Title: Xrn1 – 5'-3' exoribonuclease 1 in Mus musculus

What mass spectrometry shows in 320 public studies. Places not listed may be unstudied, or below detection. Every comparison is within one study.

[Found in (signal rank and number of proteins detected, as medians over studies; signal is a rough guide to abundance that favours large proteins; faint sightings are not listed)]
  femur [no. 450 of 6200 (1 study)]
  pelvis [no. 540 of 6100 (1 study)]
  forearm bone [no. 680 of 6400 (1 study)]
  calvaria [no. 600 of 4600 (1 study)]
  cortical astrocytes [no. 770 of 6500 (1 study)]
  MH22a cells [no. 820 of 6300 (1 study)]
  NSC-34 cells [no. 870 of 6300 (1 study)]
  N9 microglia [no. 870 of 6300 (1 study)]
  ML-1 cells [no. 1000 of 7000 (1 study)]
  lymph node T cells [no. 1000 of 7000 (1 study)]
  Th17 cells [no. 1100 of 6000 (1 study)]
  primary neurons [no. 1400 of 9200 (1 study)]
  Th2 cells [no. 1200 of 7200 (2 studies, 820 to 1600)]
  pancreatic cancer cells [no. 1400 of 7100 (1 study)]
  LLC cells [no. 1200 of 5500 (1 study)]
  embryo head [no. 1600 of 7400 (1 study)]
  podocytes [no. 1600 of 7400 (1 study)]
  Hepa 1-6 cells [no. 1700 of 7800 (1 study)]
  glomeruli [no. 1900 of 9700 (1 study)]
  bone marrow inflammatory monocytes [no. 1600 of 6700 (1 study)]
  lung fibroblasts [no. 1700 of 7100 (1 study)]
  B cells [no. 1600 of 6000 (3 studies, 800 to 2800)]
  colon epithelium (Mus musculus with Citrobacter rodentium) [no. 1700 of 6300 (1 study)]
  B16-F10 cells [no. 1900 of 7400 (1 study)]
  reticulocytes [no. 980 of 2000 (1 study)]
  activated CD4+ T cells [no. 1500 of 4600 (2 studies, 1100 to 1900)]
  fetal liver HSPCs [no. 1400 of 3800 (1 study)]
  T cells [no. 1800 of 6100 (3 studies, 1400 to 2800)]
  colon epithelial cells [no. 2000 of 6800 (3 studies, 1600 to 3100)]
  blood progenitor cells [no. 2200 of 8300 (1 study)]
  pancreas [no. 2000 of 7000 (3 studies, 1000 to 3500)]
  cytotoxic T cells [no. 1900 of 6600 (5 studies, 1800 to 2100)]
  MIN6 cells [no. 2200 of 8300 (1 study)]
  T-cell blasts [no. 1600 of 4100 (1 study)]
  naive CD4+ T cells [no. 1600 of 4200 (2 studies, 1400 to 1700)]
  tenocytes [no. 2100 of 6200 (1 study)]
  subcutaneous adipose tissue [no. 2500 of 8700 (1 study)]
  paw skin [no. 2300 of 6900 (2 studies, 2200 to 2400)]
  LM3 cells [no. 2100 of 5800 (1 study)]
  γδT17 cells [no. 2200 of 6100 (1 study)]
  naive CD8+ T cells [no. 2000 of 4700 (2 studies, 1900 to 2000)]
  activated B cells [no. 2500 of 7800 (2 studies, 2200 to 2900)]
  blastocyst [no. 2100 of 5200 (2 studies, 950 to 3200)]
  visceral adipose tissue [no. 2700 of 8700 (1 study)]
  MutuDC cells [no. 2400 of 6400 (1 study)]
  CD8+ T cells [no. 2400 of 6700 (11 studies, middle half 2100 to 3300)]
  preosteoclasts [no. 2200 of 5600 (1 study)]
  fibroblasts [no. 2400 of 6400 (2 studies, 2000 to 2800)]
  thymus [no. 2700 of 7800 (3 studies, 2000 to 2900)]
  Ba/F3 cells [no. 2200 of 5300 (2 studies, 2000 to 2500)]
  retinal progenitor cells [no. 2100 of 4700 (1 study)]
  Pfa1 cells [no. 2000 of 4100 (1 study)]
  B16 cells [no. 2400 of 5600 (1 study)]
  cortical neurons (Mus musculus with West Nile virus) [no. 2200 of 4800 (1 study)]
  spleen B cells [no. 2400 of 5900 (2 studies, 2400 to 2500)]
  spleen [no. 2700 of 7000 (10 studies, middle half 1900 to 2800)]
  E0771 cells [no. 2500 of 6000 (1 study)]
  spinal cord macrophages [no. 2900 of 8400 (1 study)]
  primary myoblasts [no. 2500 of 6000 (1 study)]
  embryonic fibroblasts [no. 2600 of 6400 (18 studies, middle half 2000 to 3000)]
  activated splenocytes [no. 2300 of 5000 (1 study)]
  NIH-3T3 cells [no. 2600 of 6200 (4 studies, 1500 to 3000)]
  lung tumor [no. 2400 of 5000 (2 studies, 2100 to 2600)]
  CD4+ T cells [no. 2800 of 7100 (7 studies, 1400 to 4000)]
  cardiac outflow tract [no. 2600 of 6200 (1 study)]
  pluripotent stem cells [no. 2800 of 7000 (1 study)]
  colon (Mus musculus with Citrobacter rodentium) [no. 2300 of 4700 (1 study)]
  IMG microglial cells [no. 3000 of 7700 (2 studies, 2300 to 3700)]
  RAW264.7 cells [no. 2400 of 5100 (4 studies, 500 to 3000)]
  alveolar macrophages [no. 2200 of 4000 (1 study)]
  colon [no. 3000 of 7500 (5 studies, 1800 to 3500)]
  hepatoma cells [no. 3200 of 8600 (1 study)]
  anterior presomitic mesoderm [no. 3000 of 7500 (1 study)]
  head [no. 2600 of 5800 (1 study)]
  striatum [no. 3100 of 7800 (3 studies, 1600 to 5000)]
  MEF cells [no. 2500 of 5100 (1 study)]
  AML cells [no. 2600 of 5600 (1 study)]
  posterior presomitic mesoderm [no. 3100 of 7400 (1 study)]
  bone marrow pro/pre-B cells [no. 2300 of 4200 (1 study)]
  embryo [no. 2700 of 5700 (1 study)]
  cortical neurons [no. 2700 of 5800 (6 studies, 1300 to 4200)]
  bone marrow neutrophils [no. 2400 of 4200 (1 study)]
  brown adipose tissue [no. 3200 of 7900 (1 study)]
  neuroblastoma tumor [no. 3300 of 8200 (2 studies, 2800 to 3800)]
  KP-1 cells [no. 2200 of 3600 (1 study)]
  gastruloids [no. 2700 of 5500 (1 study)]
  embryonic stem cells [no. 2900 of 6100 (11 studies, middle half 2700 to 3200)]
  somites [no. 3200 of 7500 (1 study)]
  BV-2 cells [no. 2900 of 6200 (3 studies, 710 to 4800)]
  astrocytes [no. 3100 of 6800 (2 studies, 2200 to 4000)]
  intestinal epithelial cells [no. 3200 of 7300 (1 study)]
  small intestine [no. 2900 of 6000 (2 studies, 2700 to 3200)]
  bone marrow [no. 3300 of 7600 (2 studies, 2600 to 4100)]
  pericytes [no. 2700 of 5000 (1 study)]
  bone marrow-derived macrophages [no. 3000 of 6200 (7 studies, 1100 to 3500)]
  natural killer cells [no. 2600 of 4600 (1 study)]
  cardiomyocytes [no. 2900 of 5800 (2 studies, 2500 to 3400)]
  microglia [no. 3300 of 7200 (4 studies, 880 to 4200)]
  mast cells [no. 3100 of 6600 (1 study)]
  blood myeloid cells [no. 3000 of 6000 (1 study)]
  pancreatic islets [no. 3300 of 7200 (4 studies, 2700 to 3600)]
  immortalized bone marrow-derived macrophages [no. 2400 of 3900 (4 studies, 1900 to 3500)]
  brain [no. 3200 of 6700 (14 studies, middle half 2600 to 3700)]
  forebrain excitatory neurons [no. 2700 of 4700 (1 study)]
  mesangial cells [no. 2300 of 3500 (1 study)]
  lineage-negative bone marrow cells [no. 2500 of 4000 (1 study)]
  preCFU-E bone marrow progenitors [no. 2600 of 4400 (1 study)]
  nucleus pulposus [no. 2600 of 4300 (1 study)]
  marginal zone B cells [no. 2800 of 4900 (1 study)]
  splenic marginal zone B cells [no. 2800 of 4900 (1 study)]
  skin fibroblasts [no. 2900 of 5400 (1 study)]
  forebrain [no. 3500 of 7600 (1 study)]
  kidney glomerulus [no. 3800 of 8800 (1 study)]
  ovary [no. 3300 of 6900 (2 studies, 3200 to 3400)]
  neocortex [no. 2900 of 5100 (1 study)]
  osteoclasts [no. 2400 of 3400 (1 study)]
  BMA3.1A7 cells [no. 3000 of 5500 (1 study)]
  skeletal muscle [no. 3200 of 6100 (2 studies, 2100 to 4300)]
  bEnd.3 cells [no. 3000 of 5300 (2 studies, 2500 to 3500)]
  hepatocytes [no. 3600 of 7700 (2 studies, 2900 to 4300)]
  neural retina [no. 3300 of 6200 (2 studies, 3200 to 3300)]
  liver sinusoidal endothelial cells [no. 3300 of 6500 (1 study)]
  thoracic aorta [no. 3700 of 7900 (1 study)]
  right atrium [no. 3100 of 5500 (2 studies, 2700 to 3500)]
  KPK cells [no. 2500 of 3700 (1 study)]
  heart [no. 3300 of 6200 (4 studies, 2700 to 4100)]
  kidney [no. 3300 of 6300 (6 studies, 2600 to 3900)]
  cortical cultures [no. 2700 of 4200 (1 study)]
  thalamus [no. 4000 of 8800 (1 study)]
  bone marrow monocytes [no. 2700 of 4100 (1 study)]
  left atrium [no. 3100 of 5300 (2 studies, 2800 to 3400)]
  heart left ventricle [no. 3000 of 5100 (1 study)]
  iKras PDAC cells [no. 3000 of 5100 (1 study)]
  AML12 cells [no. 3200 of 5800 (2 studies, 2700 to 3800)]
  glomerular endothelial cells [no. 2700 of 4000 (1 study)]
  preMegE bone marrow progenitors [no. 2800 of 4200 (1 study)]
  liver [no. 3400 of 6200 (33 studies, middle half 2800 to 3900)]
  Hoxb8 progenitor cells [no. 3000 of 4800 (1 study)]
  prefrontal cortex [no. 3400 of 6300 (2 studies, 3300 to 3600)]
  cultured microglia [no. 3600 of 7000 (1 study)]
  cortical cultures (Mus musculus with Human alphaherpesvirus 1) [no. 2800 of 4100 (1 study)]
  mini-oocytes [no. 3400 of 6000 (1 study)]
  lung [no. 3600 of 6800 (10 studies, middle half 3400 to 3800)]
  diaphragm [no. 3500 of 6100 (1 study)]
  hippocampus [no. 3600 of 6500 (7 studies, 2200 to 4600)]
  retina [no. 3800 of 7300 (3 studies, 2300 to 4500)]
  intestine [no. 4000 of 7800 (2 studies, 3100 to 4800)]
  C2C12 cells [no. 3500 of 6100 (2 studies, 3400 to 3600)]
  dorsal root ganglion [no. 4200 of 8800 (2 studies, 3900 to 4600)]
  Hoxb8-derived macrophages [no. 3000 of 4300 (1 study)]
  peritoneal exudate cells [no. 3100 of 4700 (1 study)]
  spinal cord neural stem cells [no. 3300 of 5400 (1 study)]
  cerebellum [no. 3800 of 6900 (1 study)]
  intestinal organoids [no. 3400 of 5300 (2 studies, 3100 to 3600)]
  mIMCD-3 cells [no. 3200 of 4700 (1 study)]
  cortical GFP-negative cells [no. 3200 of 4700 (1 study)]
  Paneth cells (Mus musculus with Salmonella enterica) [no. 3200 of 4600 (1 study)]
  Neuro-2a cells [no. 4000 of 7200 (2 studies, 3800 to 4100)]
  calvarial osteoblasts [no. 3300 of 4800 (1 study)]
  aorta [no. 3300 of 4800 (1 study)]
  large intestine [no. 4000 of 7300 (1 study)]
  spermatocytes [no. 4000 of 7000 (1 study)]
  J774A.1 cells [no. 3700 of 5900 (1 study)]
  macrophages [no. 3500 of 5500 (2 studies, 3400 to 3700)]
  stomach [no. 4200 of 7700 (2 studies, 3900 to 4600)]
  midbrain [no. 3500 of 5100 (1 study)]
  cerebral cortex [no. 4000 of 6700 (4 studies, 2000 to 4200)]
  hippocampal neurons [no. 4200 of 7300 (2 studies, 3800 to 4600)]
  glomerulus [no. 3900 of 6300 (3 studies, 3300 to 4800)]
  muscle stem cells [no. 4100 of 6900 (1 study)]
  sciatic nerve [no. 4200 of 7000 (3 studies, 4000 to 4400)]
  spermatogonia [no. 4200 of 7300 (1 study)]
  kidney tubules [no. 3700 of 5600 (1 study)]
  distal colon [no. 3900 of 6000 (1 study)]
  peritoneal macrophages [no. 4200 of 6800 (1 study)]
  ileum [no. 4000 of 6100 (1 study)]
  lung adenocarcinoma cells [no. 3800 of 5500 (1 study)]
  brain endothelial cells [no. 4400 of 7200 (1 study)]
  CGR8 cells [no. 4000 of 6000 (1 study)]
  hypothalamus [no. 4200 of 6300 (1 study)]
  gonadal adipose tissue [no. 4200 of 6400 (1 study)]
  proximal colon [no. 4100 of 5900 (1 study)]
  testis [no. 5000 of 8400 (3 studies, 290 to 5200)]
  adipose tissue [no. 4500 of 6500 (1 study)]
  hematopoietic progenitor cells [no. 4600 of 6600 (1 study)]
  gonadal white adipocytes [no. 5100 of 7600 (1 study)]

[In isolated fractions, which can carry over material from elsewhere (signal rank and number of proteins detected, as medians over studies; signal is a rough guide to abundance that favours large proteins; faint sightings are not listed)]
  RAW264.7 cells, phagosomes [no. 370 of 2800 (1 study)]
  bone marrow, cytoplasm [no. 2200 of 8000 (1 study)]

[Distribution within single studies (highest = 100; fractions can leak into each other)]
  bone marrow 100, spleen 91, small intestine 86, lung 66, down to brain 40
  paw skin 100, dorsal root ganglion 46, sciatic nerve 36, dorsal spinal cord 34
  fractions of neural stem cells: cytosol 100, whole 63, nucleus 36

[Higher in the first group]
  mouse embryonic stem cells (E14TG2a) differentiated towards epiblast-like cells | 72 h of epiblast-like cell induction vs untreated | 1.9x (n=4)
  mouse embryonic stem cell-derived gastruloids | 96 h vs 0 h | 2x (n=3)
  mouse embryonic stem cell-derived gastruloids | 120 h vs 0 h | 2.7x (n=3)
  kidney of adult male C57BL/6 mice | sepsis-associated acute kidney injury vs sepsis without kidney injury, both 24 h after LPS | 1.8x (n=6)
  mouse macrophages in culture | Neisseria OMVs (50 µg/mL, 24 h) vs PBS | 1.6x (n=3)

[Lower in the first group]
  brain of C57BL/6J mice | 4 weeks vs 1 week of age | 1.6x (n=9)
  mouse embryonic fibroblasts and early iPSC colonies during reprogramming with Yamanaka factors | CYLD-deficient vs wild-type, day 4 of reprogramming | 1.6x (n=3)
  mouse embryonic stem cell-derived gastruloids | 48 h vs 0 h | quantified only in 0 h (n=3)
  mouse Hepa1-6 hepatoma cells | 6-AN/Cys@ZIF-8 (24 h) vs untreated | 1.5x (n=4)
  sorted male germ cells from mouse testis | zygotene vs leptotene spermatocytes | 2.3x (n=3)

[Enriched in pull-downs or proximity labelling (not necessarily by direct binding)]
  streptavidin pull-downs of BirA*-fusion proximity labeling in mouse embryonic fibroblasts (MEFs) | BirA*-Roquin-1 pull-down vs BirA* alone | 62x (n=4)
  biotinylated proteins captured from hippocampal CA1 pyramidal neurons of mice | Homer1 intrabody-TurboID vs control TurboID | 5.2x (n=4)
  streptavidin pull-downs of biotinylated proteins from mouse im-PSC-C2 pancreatic fibroblasts | BirA*-LPP proximity labelling vs BirA* alone | 3.5x (n=3)
  streptavidin pull-downs of biotinylated proteins from mouse im-PSC-C2 pancreatic fibroblasts | BirA*-TRIP6 proximity labelling vs BirA* alone | 5.6x (n=3)
  nucleic acid affinity pull-downs from lysates of mouse RAW 264.7 macrophages | double-stranded ISD vs single-stranded ISD DNA | 55x (n=4)
  nucleic acid affinity pull-downs from lysates of mouse RAW 264.7 macrophages | RNA:ISD hybrid vs single-stranded ISD DNA | 37x (n=4)
  nucleic acid affinity pull-downs from lysates of mouse RAW 264.7 macrophages | 5' triphosphate ssRNA vs 5' hydroxyl ssRNA | 28x (n=4)
  nucleic acid affinity pull-downs from lysates of mouse RAW 264.7 macrophages | 5' cap ssRNA vs 5' hydroxyl ssRNA | 11x (n=4); this study has 3 more such comparisons
  streptavidin pull-downs from somatosensory cortex of Tlx3-Cre mice (layer 5 IT neurons) | PSD-targeted TurboID vs no TurboID | quantified only in Tlx3 PSD (n=2)
  streptavidin pull-downs from somatosensory cortex of Sim1-Cre mice (layer 5 PT neurons) | PSD-targeted TurboID vs no TurboID | quantified only in Sim1 PSD (n=2)

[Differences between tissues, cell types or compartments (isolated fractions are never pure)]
  Mus musculus | brain capillary fraction vs whole brain lysate | 1.5x higher (n=4)
  Mus musculus | villi vs crypts, both pair-fed | 3.6x lower (n=7)
  Mus musculus nuclear extract | kidney vs liver, ZT7 | 2.3x lower (n=3)
  heart tissue of mice | left atrium vs left ventricle | 1.7x higher (n=3)
  mouse neural stem cells | nucleus vs whole cell input | 1.7x lower (n=4)
  mouse neural stem cells | nucleus vs cytosol | 2.7x lower (n=4)
  Mus musculus T-cell blasts | TIS vs parental cell lysate | 2.3x higher (n=3)
  Mus musculus T-cell blasts | exosomes vs parental cell lysate | 2x higher (n=3)
  Mus musculus T-cell blasts | exosomes vs parental cell lysate | 2.1x lower (n=3)
  Mus musculus | thymus vs spleen | 2.2x higher (n=3)

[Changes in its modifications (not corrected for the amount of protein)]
  S1303 phosphorylation (P97789): cultured hippocampal neurons from mouse embryos (DIV21) | high KCl (56 mM, 5 min) vs low KCl (5.6 mM, 5 min) | 2.4x lower (n=4)
  S1328 phosphorylation (P97789): mouse Ba/F3 pro-B cells expressing JAK2 | ruxolitinib and EPO vs EPO alone, wild-type JAK2 | 1.6x higher (n=4)
  S1328 phosphorylation (P97789): embryonic hearts of E13.5 mice | Dp1Tyb (three Dyrk1a copies) vs Dp1Tyb with Dyrk1a reduced to two copies | 1.4x higher (n=5)
  S1328 phosphorylation (P97789): cultured hippocampal neurons from mouse embryos (DIV21) | high KCl (56 mM, 5 min) vs low KCl (5.6 mM, 5 min) | 1.4x lower (n=4)
  S1382 phosphorylation (P97789): mouse 3T3-L1 adipocytes differentiated in culture | insulin (100 nM, 10 min) vs no insulin, in MPQ-treated cells | 1.9x higher (n=4)
  S1382 phosphorylation (P97789): mouse 3T3-L1 adipocytes differentiated in culture | chronic insulin vs untreated, both insulin-stimulated | 1.7x lower (n=4)
  S1382 phosphorylation (P97789): mouse Ba/F3 cells expressing FLT3-ITD with the insertion in the juxtamembrane domain | quizartinib (24 h) vs untreated | 1.9x lower (n=4)
  S1382 phosphorylation (P97789): Erk1-knockout, Erk2-null mouse embryonic stem cells expressing analogue-sensitive Erk2 Q103A and inducible cRAF-ErT2 | 4OHT induction of cRAF-ErT2 (2 h) vs non-induced, both with DMSO | 1.9x higher (n=3)
  S1382 phosphorylation (P97789): Erk1-knockout, Erk2-null mouse embryonic stem cells expressing analogue-sensitive Erk2 Q103A and inducible cRAF-ErT2 | 1-NM-PP1 vs DMSO pretreatment, both with 4OHT induction | 1.5x lower (n=3)
  S1382 phosphorylation (P97789): mouse NIH3T3 cell clones stably expressing human Erk1 | BVD-523 vs no inhibitor, Erk1 R84S, day 3 | 2.3x lower (n=3)
  S1664 phosphorylation (P97789): 3T3-L1 adipocytes differentiated in culture from fibroblasts | insulin stimulation vs no insulin, both untreated | quantified only in control insulin (n=4)
  S1664 phosphorylation (P97789): mouse Ba/F3 pro-B cells expressing JAK2 | JAK2 V617F vs wild-type JAK2, both untreated | 9.5x higher (n=4)